MLC2, Myosin light chain 2, Saccharomyces cerevisiae

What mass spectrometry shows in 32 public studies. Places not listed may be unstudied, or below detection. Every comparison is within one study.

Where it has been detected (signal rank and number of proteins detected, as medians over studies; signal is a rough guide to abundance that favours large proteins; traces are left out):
* colonies | no. 1100 of 2500 (1 study)
* cultured cells | no. 2000 of 3700 (28 studies, middle half 1400 to 2300)

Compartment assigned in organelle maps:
* actin-associated (UniProt gives bud neck) | yeast cells

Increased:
* Hsf1 depletion with Msn2/Msn4 deletion vs wild type, at 42 °C for 60 min [Saccharomyces cerevisiae cells]: 1.8× (n=3)
* 2 h recovery vs YPE growth, wild type [Saccharomyces cerevisiae cells]: 1.6× (n=3)
* prior heat shock vs no heat shock, 1 h glucose starvation [haploid Saccharomyces cerevisiae cells grown in SCD medium]: 1.5× (n=4)

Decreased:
* tunicamycin (4 h) vs untreated [wild-type Saccharomyces cerevisiae cells grown in SCD medium]: 3.7× (n=4)
* tunicamycin (4 h) vs untreated, in rpn4 deletion cells [wild-type Saccharomyces cerevisiae cells grown in SCD medium]: 1.7× (n=4)
* 10 h vs 0 h in sporulation medium [diploid SK1 budding yeast cells]: 2.1× (n=3)
* 2 h glycerol at 37°C vs glucose, wild type [Saccharomyces cerevisiae BY4741 cells]: 1.6× (n=4)